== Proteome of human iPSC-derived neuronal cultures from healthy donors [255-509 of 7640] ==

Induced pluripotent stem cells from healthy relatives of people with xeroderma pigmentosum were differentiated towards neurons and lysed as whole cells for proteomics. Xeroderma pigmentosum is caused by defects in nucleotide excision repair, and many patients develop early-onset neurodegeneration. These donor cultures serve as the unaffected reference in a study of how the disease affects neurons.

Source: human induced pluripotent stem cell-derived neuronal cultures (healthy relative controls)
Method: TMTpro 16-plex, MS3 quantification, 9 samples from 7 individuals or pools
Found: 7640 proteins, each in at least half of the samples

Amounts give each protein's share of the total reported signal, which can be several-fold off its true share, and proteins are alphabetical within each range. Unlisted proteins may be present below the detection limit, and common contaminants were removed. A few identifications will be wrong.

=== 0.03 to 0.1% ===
AASS (Alpha-aminoadipic semialdehyde synthase, mitochondrial)
ABAT (4-aminobutyrate aminotransferase, mitochondrial)
ACO2 (Aconitate hydratase, mitochondrial)
ACTN4 (Alpha-actinin-4)
ADH5 (Alcohol dehydrogenase class-3)
ADNP (Activity-dependent neuroprotector homeobox protein)
AHCY (Adenosylhomocysteinase)
AKR1A1 (Aldo-keto reductase family 1 member A1)
ALDH7A1 (Alpha-aminoadipic semialdehyde dehydrogenase)
ANK3 (Ankyrin-3)
ANXA5 (Annexin A5)
AP1G1 (AP-1 complex subunit gamma-1)
AP2B1 (AP-2 complex subunit beta)
AP3D1 (AP-3 complex subunit delta-1)
APEH (Acylamino-acid-releasing enzyme)
API5 (Apoptosis inhibitor 5)
ARID1A (AT-rich interactive domain-containing protein 1A)
ARPC2 (Actin-related protein 2/3 complex subunit 2)
ATIC (Bifunctional purine biosynthesis protein ATIC)
ATP1A1 (Sodium/potassium-transporting ATPase subunit alpha-1)
ATP6V1A (V-type proton ATPase catalytic subunit A)
ATRX (Transcriptional regulator ATRX)
BAZ1B (Tyrosine-protein kinase BAZ1B)
BCLAF1 (Bcl-2-associated transcription factor 1)
BPTF (Nucleosome-remodeling factor subunit BPTF)
BZW1 (eIF5-mimic protein 2)
BZW2 (eIF5-mimic protein 1)
CAD (Multifunctional protein CAD)
CALM3 (Calmodulin-3)
CASK (Peripheral plasma membrane protein CASK)
CCAR1 (Cell division cycle and apoptosis regulator protein 1)
CDC42BPB (Serine/threonine-protein kinase MRCK beta)
CHAMP1 (Chromosome alignment-maintaining phosphoprotein 1)
CHD7 (Chromodomain-helicase-DNA-binding protein 7)
CLASP1 (CLIP-associating protein 1)
CLASP2 (CLIP-associating protein 2)
CLIP2 (CAP-Gly domain-containing linker protein 2)
CNDP2 (Cytosolic non-specific dipeptidase)
COPB2 (Coatomer subunit beta')
CORO1C (Coronin-1C)
CSDE1 (Cold shock domain-containing protein E1)
CTNNA1 (Catenin alpha-1)
CTNND1 (Catenin delta-1)
CUL3 (Cullin-3)
CUL4B (Cullin-4B)
CUL5 (Cullin-5)
DCLK1 (Serine/threonine-protein kinase DCLK1)
DCTN2 (Dynactin subunit 2)
DDX23 (Probable ATP-dependent RNA helicase DDX23)
DDX46 (Probable ATP-dependent RNA helicase DDX46)
DNAJA2 (DnaJ homolog subfamily A member 2)
DNM1L (Dynamin-1-like protein)
DOCK7 (Dedicator of cytokinesis protein 7)
DPP3 (Dipeptidyl peptidase 3)
ECPAS (Proteasome adapter and scaffold protein ECM29)
EIF3B (Eukaryotic translation initiation factor 3 subunit B)
EIF3CL (Eukaryotic translation initiation factor 3 subunit C-like protein)
EIF3L (Eukaryotic translation initiation factor 3 subunit L)
EIF4G1 (Eukaryotic translation initiation factor 4 gamma 1)
EIF5 (Eukaryotic translation initiation factor 5)
ENO2 (Gamma-enolase)
EPB41 (Protein 4.1)
EPS15L1 (Epidermal growth factor receptor substrate 15-like 1)
FARSB (Phenylalanine--tRNA ligase beta subunit)
FH (Fumarate hydratase, mitochondrial)
FLNC (Filamin-C)
GARS1 (Glycine--tRNA ligase)
GART (Trifunctional purine biosynthetic protein adenosine-3)
GLOD4 (Glyoxalase domain-containing protein 4)
GLUD1 (Glutamate dehydrogenase 1, mitochondrial)
GMPS (GMP synthase [glutamine-hydrolyzing])
GOT2 (Aspartate aminotransferase, mitochondrial)
GPI (Glucose-6-phosphate isomerase)
H1-10 (Histone H1.10)
HDLBP (Vigilin)
HECTD4 (Probable E3 ubiquitin-protein ligase HECTD4)
HIP1 (Huntingtin-interacting protein 1)
HIP1R (Huntingtin-interacting protein 1-related protein)
HMGB1 (High mobility group protein B1)
HMGN2 (Non-histone chromosomal protein HMG-17)
HNRNPA3 (Heterogeneous nuclear ribonucleoprotein A3)
HNRNPC (Heterogeneous nuclear ribonucleoproteins C1/C2)
HNRNPD (Heterogeneous nuclear ribonucleoprotein D0)
HNRNPDL (Heterogeneous nuclear ribonucleoprotein D-like)
HNRNPH1 (Heterogeneous nuclear ribonucleoprotein H)
HNRNPH3 (Heterogeneous nuclear ribonucleoprotein H3)
HNRNPUL1 (Heterogeneous nuclear ribonucleoprotein U-like protein 1)
HP1BP3 (Heterochromatin protein 1-binding protein 3)
HSPA1B (Heat shock 70 kDa protein 1B)
HSPA4L (Heat shock 70 kDa protein 4L)
HTATSF1 (17S U2 SnRNP complex component HTATSF1)
IARS1 (Isoleucine--tRNA ligase, cytoplasmic)
IARS2 (Isoleucine--tRNA ligase, mitochondrial)
IDH2 (Isocitrate dehydrogenase [NADP], mitochondrial)
IGF2BP2 (Insulin-like growth factor 2 mRNA-binding protein 2)
IGF2BP3 (Insulin-like growth factor 2 mRNA-binding protein 3)
IGF2R (Cation-independent mannose-6-phosphate receptor)
ILF2 (Interleukin enhancer-binding factor 2)
IMPDH2 (Inosine-5'-monophosphate dehydrogenase 2)
INA (Alpha-internexin)
IPO7 (Importin-7)
IQGAP2 (Ras GTPase-activating-like protein IQGAP2)
ISYNA1 (Inositol-3-phosphate synthase 1)
ITSN1 (Intersectin-1)
KDM1A (Lysine-specific histone demethylase 1A)
KDM3B (Lysine-specific demethylase 3B)
L1CAM (Neural cell adhesion molecule L1)
LARP1 (La-related protein 1)
LIG3 (DNA ligase 3)
LTA4H (Leukotriene A-4 hydrolase)
MACROH2A1 (Core histone macro-H2A.1)
MACROH2A2 (Core histone macro-H2A.2)
MAP6 (Microtubule-associated protein 6)
MARCKSL1 (MARCKS-related protein)
MARS1 (Methionine--tRNA ligase, cytoplasmic)
MCM6 (DNA replication licensing factor MCM6)
MIA3 (Transport and Golgi organization protein 1 homolog)
MSH2 (DNA mismatch repair protein Msh2)
MSN (Moesin)
MTCL3 (Microtubule cross-linking factor 3)
MTREX (Exosome RNA helicase MTR4)
MTTP (Microsomal triglyceride transfer protein large subunit)
MYCBP2 (E3 ubiquitin-protein ligase MYCBP2)
MYEF2 (Myelin expression factor 2)
NAA15 (N-alpha-acetyltransferase 15, NatA auxiliary subunit)
NDUFS1 (NADH-ubiquinone oxidoreductase 75 kDa subunit, mitochondrial)
NEFL (Neurofilament light polypeptide)
NOLC1 (Nucleolar and coiled-body phosphoprotein 1)
NUDC (Nuclear migration protein nudC)
NUP205 (Nuclear pore complex protein Nup205)
NUP214 (Nuclear pore complex protein Nup214)
NUP98 (Nuclear pore complex protein Nup98-Nup96)
OLA1 (Obg-like ATPase 1)
PA2G4 (Proliferation-associated protein 2G4)
PABPC1 (Polyadenylate-binding protein 1)
PAFAH1B1 (Platelet-activating factor acetylhydrolase IB subunit beta)
PAICS (Bifunctional phosphoribosylaminoimidazole carboxylase/phosphoribosylaminoimidazole succinocarboxamide synthetase)
PBRM1 (Protein polybromo-1)
PDCD11 (Protein RRP5 homolog)
PEBP1 (Phosphatidylethanolamine-binding protein 1)
PGM2L1 (Glucose 1,6-bisphosphate synthase)
PHB1 (Prohibitin 1)
PHGDH (D-3-phosphoglycerate dehydrogenase)
PLCG1 (1-phosphatidylinositol 4,5-bisphosphate phosphodiesterase gamma-1)
PLXNA2 (Plexin-A2)
PNN (Pinin)
POR (NADPH--cytochrome P450 reductase)
PPIB (Peptidyl-prolyl cis-trans isomerase B)
PPID (Peptidyl-prolyl cis-trans isomerase D)
PPM1G (Protein phosphatase 1G)
PRDX1 (Peroxiredoxin-1)
PRDX2 (Peroxiredoxin-2)
PRDX3 (Thioredoxin-dependent peroxide reductase, mitochondrial)
PRDX6 (Peroxiredoxin-6)
PREP (Prolyl endopeptidase)
PRPF40A (Pre-mRNA-processing factor 40 homolog A)
PRPF6 (Pre-mRNA-processing factor 6)
PRRC2A (Protein PRRC2A)
PRRC2C (Protein PRRC2C)
PSAT1 (Phosphoserine aminotransferase)
PSMC1 (26S proteasome regulatory subunit 4)
PSMC2 (26S proteasome regulatory subunit 7)
PSMC3 (26S proteasome regulatory subunit 6A)
PSMC5 (26S proteasome regulatory subunit 8)
PSMD11 (26S proteasome non-ATPase regulatory subunit 11)
PSMD12 (26S proteasome non-ATPase regulatory subunit 12)
PSME1 (Proteasome activator complex subunit 1)
PTPN1 (Tyrosine-protein phosphatase non-receptor type 1)
RAB7A (Ras-related protein Rab-7a)
RABEP1 (Rab GTPase-binding effector protein 1)
RACK1 (Small ribosomal subunit protein RACK1)
RAD50 (DNA repair protein RAD50)
RAI14 (Ankycorbin)
RAN (GTP-binding nuclear protein Ran)
RARS1 (Arginine--tRNA ligase, cytoplasmic)
RBM12 (RNA-binding protein 12)
RBM14 (RNA-binding protein 14)
RBM25 (RNA-binding protein 25)
RCC2 (Protein RCC2)
RCN1 (Reticulocalbin-1)
RDX (Radixin)
ROCK2 (Rho-associated protein kinase 2)
RPA1 (Replication protein A 70 kDa DNA-binding subunit)
RPL23 (Large ribosomal subunit protein uL14)
RPL23A (Large ribosomal subunit protein uL23)
RPL5 (Large ribosomal subunit protein uL18)
RPL7 (Large ribosomal subunit protein uL30)
RPLP0 (Large ribosomal subunit protein uL10)
RPLP2 (Large ribosomal subunit protein P2)
RPS10 (Small ribosomal subunit protein eS10)
RPS19 (Small ribosomal subunit protein eS19)
RPS2 (Small ribosomal subunit protein uS5)
RPS6 (Small ribosomal subunit protein eS6)
RRBP1 (Ribosome-binding protein 1)
RRM1 (Ribonucleoside-diphosphate reductase large subunit)
RSF1 (Remodeling and spacing factor 1)
RUFY3 (Protein RUFY3)
RUVBL1 (RuvB-like 1)
RUVBL2 (RuvB-like 2)
SACS (Sacsin)
SAE1 (SUMO-activating enzyme subunit 1)
SART3 (Spliceosome associated factor 3, U4/U6 recycling protein)
SCP2 (Sterol carrier protein 2)
SEC31A (Protein transport protein Sec31A)
SEPTIN2 (Septin-2)
SEPTIN3 (Neuronal-specific septin-3)
SEPTIN9 (Septin-9)
SERPINH1 (Serpin H1)
SF3A3 (Splicing factor 3A subunit 3)
SKIC3 (Superkiller complex protein 3)
SLC25A24 (Mitochondrial adenyl nucleotide antiporter SLC25A24)
SLC25A3 (Solute carrier family 25 member 3)
SMARCA4 (SWI/SNF-related matrix-associated actin-dependent regulator of chromatin subfamily A member 4)
SMARCA5 (SWI/SNF-related matrix-associated actin-dependent regulator of chromatin subfamily A member 5)
SMARCC1 (SWI/SNF complex subunit SMARCC1)
SMC2 (Structural maintenance of chromosomes protein 2)
SND1 (Staphylococcal nuclease domain-containing protein 1)
SNRNP70 (U1 small nuclear ribonucleoprotein 70 kDa)
SOD1 (Superoxide dismutase [Cu-Zn])
SRGAP3 (SLIT-ROBO Rho GTPase-activating protein 3)
SRRM2 (Serine/arginine repetitive matrix protein 2)
SRSF1 (Serine/arginine-rich splicing factor 1)
SRSF3 (Serine/arginine-rich splicing factor 3)
ST13 (Hsc70-interacting protein)
SUCLA2 (Succinate--CoA ligase [ADP-forming] subunit beta, mitochondrial)
SUGT1 (Protein SGT1 homolog)
SYMPK (Symplekin)
TAGLN3 (Transgelin-3)
TARS1 (Threonine--tRNA ligase 1, cytoplasmic)
TFG (Protein TFG)
THRAP3 (Thyroid hormone receptor-associated protein 3)
TLN1 (Talin-1)
TNPO1 (Transportin-1)
TOP2A (DNA topoisomerase 2-alpha)
TRAP1 (Heat shock protein 75 kDa, mitochondrial)
TRIO (Triple functional domain protein)
TRRAP (Transformation/transcription domain-associated protein)
UBA6 (Ubiquitin-like modifier-activating enzyme 6)
UBAP2L (Ubiquitin-associated protein 2-like)
UBE2O ((E3-independent) E2 ubiquitin-conjugating enzyme)
UBTF (Nucleolar transcription factor 1)
UCHL1 (Ubiquitin carboxyl-terminal hydrolase isozyme L1)
UGP2 (UTP--glucose-1-phosphate uridylyltransferase)
USO1 (General vesicular transport factor p115)
VDAC1 (Non-selective voltage-gated ion channel VDAC1)
VPS35 (Vacuolar protein sorting-associated protein 35)
WDR1 (WD repeat-containing protein 1)
XPO5 (Exportin-5)
XRN2 (5'-3' exoribonuclease 2)
YLPM1 (YLP motif-containing protein 1)
YWHAG (14-3-3 protein gamma)
YWHAH (14-3-3 protein eta)
ZC2HC1A (Zinc finger C2HC domain-containing protein 1A)
ZFR (Zinc finger RNA-binding protein)
ZNF462 (Zinc finger protein 462)